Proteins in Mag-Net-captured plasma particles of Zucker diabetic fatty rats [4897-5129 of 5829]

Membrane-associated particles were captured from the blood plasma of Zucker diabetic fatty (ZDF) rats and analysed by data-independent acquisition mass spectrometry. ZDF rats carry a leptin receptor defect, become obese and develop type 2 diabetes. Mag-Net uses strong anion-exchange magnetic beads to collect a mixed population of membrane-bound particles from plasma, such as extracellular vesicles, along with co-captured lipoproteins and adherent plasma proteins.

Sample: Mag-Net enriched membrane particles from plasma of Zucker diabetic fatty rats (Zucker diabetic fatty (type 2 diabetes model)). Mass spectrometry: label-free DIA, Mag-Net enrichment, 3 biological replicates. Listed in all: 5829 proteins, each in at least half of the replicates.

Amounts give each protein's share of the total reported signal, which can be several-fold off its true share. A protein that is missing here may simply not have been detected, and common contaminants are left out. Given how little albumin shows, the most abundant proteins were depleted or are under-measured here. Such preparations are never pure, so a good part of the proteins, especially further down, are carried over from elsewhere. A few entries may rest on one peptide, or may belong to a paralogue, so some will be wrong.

Sftpd (Pulmonary surfactant-associated protein D): 3.2 ppm; Mob3c (MOB kinase activator 3C): 3.2 ppm; Serpina9 (Serpin family A member 9): 3.2 ppm, seen in 2 of 3; Nin (Ninein): 3.2 ppm; Traf2 (TNF receptor-associated factor): 3.2 ppm; Ninj1 (Ninjurin-1): 3.2 ppm; Steap3 (Metalloreductase STEAP3): 3.1 ppm; Prkci (Protein kinase C iota type): 3.1 ppm; Evi5 (Ecotropic viral integration site 5): 3.1 ppm; Txndc15 (Thioredoxin domain-containing protein 15): 3.1 ppm; Ivns1abp (Influenza virus NS1A binding protein): 3.1 ppm; Pin1 (Peptidylprolyl cis/trans isomerase, NIMA-interacting 1): 3.1 ppm; Acy1a (Aminoacylase-1A): 3.1 ppm; Dipk2a (Ab2-095): 3.1 ppm; Tars3 (threonine--tRNA ligase): 3.1 ppm; Arpp21 (cAMP regulated phosphoprotein 21): 3.1 ppm; Ndst2 ([heparan sulfate]-glucosamine N-sulfotransferase): 3.1 ppm; Tmem101 (Transmembrane protein 101): 3.1 ppm; H1-4 (Histone H1.4): 3.1 ppm; Fcn2 (Ficolin-2): 3.1 ppm; Nars2 (asparagine--tRNA ligase): 3.1 ppm; Rplp1 (Large ribosomal subunit protein P1): 3.1 ppm; Mien1 (Migration and invasion enhancer 1): 3.1 ppm; Ccl25 (C-C motif chemokine ligand 25): 3.1 ppm; Sppl2a (Signal peptide peptidase-like 2A): 3.1 ppm; Ncoa4 (Nuclear receptor coactivator 4): 3.1 ppm; Crtc2 (CREB-regulated transcription coactivator 2): 3.1 ppm; Chp1 (Calcineurin B homologous protein 1): 3.1 ppm; Sumf1 (Sulfatase modifying factor 1): 3.1 ppm.
Mov10 (RNA helicase): 3.1 ppm; Mttp (Microsomal triglyceride transfer protein large subunit): 3.1 ppm; Ppip5k1 (Inositol hexakisphosphate and diphosphoinositol-pentakisphosphate kinase 1): 3.1 ppm; AABR07065808.1 (Ig-like domain-containing protein): 3.1 ppm; Sh3rf1 (E3 ubiquitin-protein ligase SH3RF1): 3.1 ppm; LOC690000 (Similar to CG3740-PA): 3.1 ppm; Naa80 (N(alpha)-acetyltransferase 80, NatH catalytic subunit): 3.1 ppm; Traf7 (TNF receptor associated factor 7): 3.1 ppm; Kxd1 (KxDL motif-containing protein 1): 3.1 ppm, seen in 2 of 3; Rubcn (Rubicon autophagy regulator): 3.1 ppm; Cd69 (Cd69 molecule): 3.1 ppm, seen in 2 of 3; Tpmt (Thiopurine S-methyltransferase): 3.1 ppm; Col1a2 (Collagen alpha-2(I) chain): 3 ppm; Xpo6 (Exportin 6): 3 ppm; Myo1d (Unconventional myosin-Id): 3 ppm; Timd4 (T-cell immunoglobulin and mucin domain containing 4): 3 ppm; Uprt (Uracil phosphoribosyltransferase homolog): 3 ppm; Trhde (Thyrotropin-releasing hormone-degrading ectoenzyme): 3 ppm, seen in 2 of 3; C1qtnf1 (Complement C1q tumor necrosis factor-related protein 1): 3 ppm; St3gal5 (Lactosylceramide alpha-2,3-sialyltransferase): 3 ppm; Thumpd3 (THUMP domain containing 3): 3 ppm; Ndufaf7 (Protein arginine methyltransferase NDUFAF7, mitochondrial): 3 ppm; Sfxn2 (Sidoreflexin): 3 ppm; Aven (Apoptosis and caspase activation inhibitor): 3 ppm; Uba2 (SUMO-activating enzyme subunit 2): 3 ppm; Fam120b (Family with sequence similarity 120B): 3 ppm; Ambn (Ameloblastin): 3 ppm; Bmp10 (Bone morphogenetic protein 10): 3 ppm; Ibtk (Inhibitor of Bruton tyrosine kinase): 3 ppm.
Slc66a2 (Solute carrier family 66 member 2): 3 ppm; Gaa (Lysosomal alpha-glucosidase): 3 ppm; Ap4s1 (AP complex subunit sigma): 3 ppm; Lsm1 (U6 snRNA-associated Sm-like protein LSm1): 3 ppm; Hars2 (histidine--tRNA ligase): 3 ppm; Mrc1 (Mannose receptor, C type 1): 3 ppm; Myo9a (Unconventional myosin-IXa): 3 ppm; Pkp2 (Plakophilin-2): 3 ppm; Pxk (PX domain-containing protein kinase-like protein): 3 ppm; Zfyve27 (Protrudin): 3 ppm; Mtmr6 (Phosphatidylinositol-3,5-bisphosphate 3-phosphatase MTMR6): 3 ppm; Cmtm4 (CKLF-like MARVEL transmembrane domain containing 4): 3 ppm; Cyth4 (Cytohesin 4): 3 ppm; Angptl4 (Angiopoietin-related protein 4): 3 ppm; Setd7 (Histone-lysine N-methyltransferase SETD7): 3 ppm; ENSRNOG00000068816 (39S ribosomal protein L50, mitochondrial): 3 ppm; Dtd2 (D-aminoacyl-tRNA deacylase): 3 ppm; Kpna5 (Importin subunit alpha-6): 3 ppm; Rbbp5 (RB binding protein 5, histone lysine methyltransferase complex subunit): 2.9 ppm; Asb6 (Ankyrin repeat and SOCS box-containing 6): 2.9 ppm; Tgs1 (Trimethylguanosine synthase): 2.9 ppm; Ndst1 (Bifunctional heparan sulfate N-deacetylase/N-sulfotransferase 1): 2.9 ppm; Crot (Peroxisomal carnitine O-octanoyltransferase): 2.9 ppm; Ap3m2 (AP-3 complex subunit mu-2): 2.9 ppm; Rmnd5a (RING-type E3 ubiquitin transferase): 2.9 ppm; Cpped1 (Serine/threonine-protein phosphatase CPPED1): 2.9 ppm; Tgfbrap1 (Transforming growth factor, beta receptor associated protein 1): 2.9 ppm; Depdc5 (DEP domain containing 5, GATOR1 subcomplex subunit): 2.9 ppm; ENSRNOG00000065156 (Ig-like domain-containing protein): 2.9 ppm, seen in 2 of 3.
Sidt2 (SID1 transmembrane family member 2): 2.9 ppm; Zfhx4 (Zinc finger homeobox 4): 2.9 ppm; Ghdc (GH3 domain containing): 2.9 ppm; Carm1 (Histone-arginine methyltransferase CARM1): 2.9 ppm; Csn1s1 (Alpha-S1-casein): 2.9 ppm; Aldh7a1 (Alpha-aminoadipic semialdehyde dehydrogenase): 2.9 ppm; Mzt1 (Mitotic spindle organizing protein 1): 2.9 ppm; Commd1 (COMMD1 N-terminal domain-containing protein): 2.9 ppm; Spink1l (Serine protease inhibitor Kazal-type 1-like): 2.9 ppm; Plaat3 (Phospholipase A and acyltransferase 3): 2.9 ppm; Sbk1 (Serine/threonine-protein kinase SBK1): 2.9 ppm; ENSRNOG00000063412 (Small nuclear ribonucleoprotein E): 2.9 ppm, seen in 2 of 3; Edem2 (alpha-1,2-Mannosidase): 2.9 ppm; Cuta (Protein CutA): 2.9 ppm; Arsa (Arylsulfatase A): 2.9 ppm; Mrpl55 (Mitochondrial ribosomal protein L55): 2.9 ppm; Pih1d1 (PIH1 domain-containing protein 1): 2.9 ppm; Ahcyl2 (Adenosylhomocysteinase-like 2): 2.8 ppm, seen in 2 of 3; Mrps26 (Small ribosomal subunit protein mS26): 2.8 ppm; Dusp23 (Dual specificity phosphatase 23): 2.8 ppm; Plbd2 (Putative phospholipase B-like 2): 2.8 ppm; Cdc26 (Anaphase-promoting complex subunit CDC26): 2.8 ppm, seen in 2 of 3; Bank1 (B-cell scaffold protein with ankyrin repeats 1): 2.8 ppm; Tubgcp4 (Gamma-tubulin complex component): 2.8 ppm; Ppp2r5d (Serine/threonine-protein phosphatase 2A 56 kDa regulatory subunit): 2.8 ppm; Ext2 (Exostosin glycosyltransferase 2): 2.8 ppm; Rpl28 (Large ribosomal subunit protein eL28): 2.8 ppm; Ankhd1 (Eukaryotic translation initiation factor 4E binding protein 3): 2.8 ppm; Ttc13 (Tetratricopeptide repeat domain 13): 2.8 ppm.
Rnf146 (E3 ubiquitin-protein ligase RNF146): 2.8 ppm; Runx3 (Runt-related transcription factor): 2.8 ppm; Dph6 (Diphthine--ammonia ligase): 2.8 ppm; Prpf19 (Pre-mRNA-processing factor 19): 2.8 ppm; Hnrnpul2 (Heterogeneous nuclear ribonucleoprotein U-like 2): 2.8 ppm; Slc7a1 (High affinity cationic amino acid transporter 1): 2.8 ppm, seen in 2 of 3; Edem1 (alpha-1,2-Mannosidase): 2.8 ppm, seen in 2 of 3; Ccdc127 (Coiled-coil domain-containing protein 127): 2.8 ppm; ENSRNOG00000063876 (Ig-like domain-containing protein): 2.8 ppm, seen in 2 of 3; Rhbdd2 (Rhomboid domain containing 2): 2.8 ppm; Nt5c3b (7-methylguanosine phosphate-specific 5'-nucleotidase): 2.8 ppm; Pex5 (Peroxisomal targeting signal 1 receptor): 2.8 ppm; Tbcel (Tubulin-specific chaperone cofactor E-like protein): 2.8 ppm; Adck5 (AarF domain containing kinase 5): 2.8 ppm; Aff1 (AF4/FMR2 family, member 1): 2.8 ppm; Dnajc25 (DnaJ homolog subfamily C member 25): 2.8 ppm; Ppp1r3g (Protein phosphatase 1, regulatory subunit 3G): 2.8 ppm, seen in 2 of 3; Pde12 (2',5'-phosphodiesterase 12): 2.8 ppm; Apol2 (Apolipoprotein L, 2): 2.8 ppm; Mrps24 (Mitochondrial ribosomal protein S24): 2.8 ppm; Trim3 (Tripartite motif-containing protein 3): 2.8 ppm; Cep43 (Centrosomal protein 43): 2.8 ppm; Hps5 (Hermansky-Pudlak syndrome 5 protein homolog): 2.8 ppm; Lztfl1 (Leucine zipper transcription factor-like protein 1): 2.8 ppm; Abtb1 (Ankyrin repeat and BTB/POZ domain-containing protein 1): 2.8 ppm; Stau2 (Double-stranded RNA-binding protein Staufen homolog 2): 2.8 ppm; Tm2d2 (TM2 domain-containing protein 2): 2.8 ppm, seen in 2 of 3; ENSRNOG00000066958 (Uncharacterized protein): 2.7 ppm; Cav2 (Caveolin-2): 2.7 ppm.
Fbxo3 (F-box only protein 3): 2.7 ppm; Anxa1 (Annexin A1): 2.7 ppm; Samd4b (Sterile alpha motif domain containing 4B): 2.7 ppm; Arg1 (Arginase-1): 2.7 ppm; Rogdi (Protein rogdi homolog): 2.7 ppm; Ggt1 (Glutathione hydrolase 1 proenzyme): 2.7 ppm; Hsd3b7 (3 beta-hydroxysteroid dehydrogenase type 7): 2.7 ppm; Ap5z1 (Adaptor related protein complex 5 subunit zeta 1): 2.7 ppm; Cars2 (cysteine--tRNA ligase): 2.7 ppm; Ly6e (Lymphocyte antigen 6 family member E): 2.7 ppm; Exosc7 (Exosome component 7): 2.7 ppm; Fbxl4 (F-box and leucine-rich repeat protein 4): 2.7 ppm; Scgb1c1 (Secretoglobin family 1C member 1): 2.7 ppm; Gna12 (Guanine nucleotide-binding protein subunit alpha-12): 2.7 ppm; Erg (ETS transcription factor ERG): 2.7 ppm; Leng9 (Leukocyte receptor cluster member 9): 2.7 ppm; Zfp598 (RING-type E3 ubiquitin transferase): 2.7 ppm; Crppa (D-ribitol-5-phosphate cytidylyltransferase): 2.7 ppm, seen in 2 of 3; Tnk2 (Activated CDC42 kinase 1): 2.7 ppm; Gramd1a (Protein Aster-A): 2.7 ppm; Otud6b (ubiquitinyl hydrolase 1): 2.7 ppm; Actl6a (Actin-like 6A): 2.7 ppm; Lars2 (leucine--tRNA ligase): 2.7 ppm; Tbc1d4 (TBC1 domain family, member 4): 2.7 ppm; Tal1 (TAL bHLH transcription factor 1, erythroid differentiation factor): 2.7 ppm; Dop1a (DOP1 leucine zipper like protein A): 2.7 ppm; Tjp2 (Tight junction protein 2): 2.7 ppm; Ppef2 (Serine/threonine-protein phosphatase with EF-hands): 2.6 ppm; Cps1 (Carbamoyl-phosphate synthase [ammonia], mitochondrial): 2.6 ppm.
Ap1s2 (AP complex subunit sigma): 2.6 ppm; Csgalnact2 (Hexosyltransferase): 2.6 ppm; Ca1 (Carbonic anhydrase 1): 2.6 ppm; Cadps2 (Calcium dependent secretion activator 2): 2.6 ppm; Mcub (Calcium uniporter regulatory subunit MCUb): 2.6 ppm; Ctsk (Cathepsin K): 2.6 ppm, seen in 2 of 3; Chsy3 (Hexosyltransferase): 2.6 ppm; Dipk2b (Divergent protein kinase domain 2B): 2.6 ppm; Btbd9 (BTB/POZ domain-containing protein 9): 2.6 ppm; Rcsd1 (RCSD domain containing 1): 2.6 ppm; Emcn (Endomucin): 2.6 ppm; Isoc1 (Isochorismatase domain-containing protein 1): 2.6 ppm; Pcdh7 (Protocadherin 7): 2.6 ppm; Adam17 (Disintegrin and metalloproteinase domain-containing protein 17): 2.6 ppm; Haus2 (Similar to Centrosomal protein of 27 kDa (Cep27 protein)): 2.6 ppm; Sqor (Sulfide quinone oxidoreductase): 2.6 ppm; Mtres1 (Mitochondrial transcription rescue factor 1): 2.6 ppm; Epb42 (protein-glutamine gamma-glutamyltransferase): 2.6 ppm; Ipo13 (Importin-13): 2.6 ppm; Cyth2 (Cytohesin-2): 2.6 ppm; Synj1 (Synaptojanin-1): 2.6 ppm; Pik3cd (phosphatidylinositol-4,5-bisphosphate 3-kinase): 2.6 ppm; Ctbp2 (C-terminal-binding protein 2): 2.6 ppm; Nav2 (Neuron navigator 2): 2.6 ppm; Marchf2 (E3 ubiquitin-protein ligase MARCHF2): 2.6 ppm; Cemip2 (hyaluronoglucosaminidase): 2.6 ppm; Camsap1 (Calmodulin-regulated spectrin-associated protein 1): 2.6 ppm; Parg (Poly(ADP-ribose) glycohydrolase): 2.6 ppm; ENSRNOG00000063333 (Small nuclear ribonucleoprotein G): 2.6 ppm.
Ttc4 (Tetratricopeptide repeat domain 4): 2.6 ppm; Mtfp1 (Mitochondrial fission process protein 1): 2.6 ppm; Agpat2 (1-acyl-sn-glycerol-3-phosphate acyltransferase): 2.6 ppm; Ttc9c (Tetratricopeptide repeat protein 9C): 2.6 ppm; Dcun1d3 (DCN1-like protein 3): 2.6 ppm; Selenbp1 (Methanethiol oxidase): 2.6 ppm; Vash1 (Vasohibin 1): 2.6 ppm; Map1lc3a (Microtubule-associated protein 1 light chain 3 alpha): 2.6 ppm; Galc (Galactocerebrosidase): 2.6 ppm; Alcam (CD166 antigen): 2.6 ppm; Gsto1 (Glutathione S-transferase omega-1): 2.5 ppm, seen in 2 of 3; Gtdc1 (tRNA-queuosine alpha-mannosyltransferase): 2.5 ppm; Tti2 (TELO2-interacting protein 2): 2.5 ppm; Slc24a3 (Sodium/potassium/calcium exchanger 3): 2.5 ppm; Lrrc20 (Leucine rich repeat containing 20): 2.5 ppm; Ankrd49 (Ankrd49 protein): 2.5 ppm; Lyrm2 (LYR motif-containing protein 2): 2.5 ppm; Pcdh19 (Protocadherin 19): 2.5 ppm; Pfdn4 (Prefoldin subunit 4): 2.5 ppm; Mrps6 (Mitochondrial ribosomal protein S6): 2.5 ppm; Zdhhc16 (Palmitoyltransferase): 2.5 ppm; Ubr7 (Ubiquitin protein ligase E3 component n-recognin 7): 2.5 ppm; Ptgr1 (Prostaglandin reductase 1): 2.5 ppm; ENSRNOG00000064024 (THIF-type NAD/FAD binding fold domain-containing protein): 2.5 ppm; Znfx1 (Zinc finger, NFX1-type containing 1): 2.5 ppm; Nbr1 (Next to BRCA1 gene 1 protein): 2.5 ppm; Col6a6 (Collagen type VI alpha 6 chain): 2.5 ppm; Hapln1 (Hyaluronan and proteoglycan link protein 1): 2.5 ppm; Nit1 (Deaminated glutathione amidase): 2.5 ppm, seen in 2 of 3.
Isca1 (Iron-sulfur cluster assembly 1 homolog, mitochondrial): 2.5 ppm.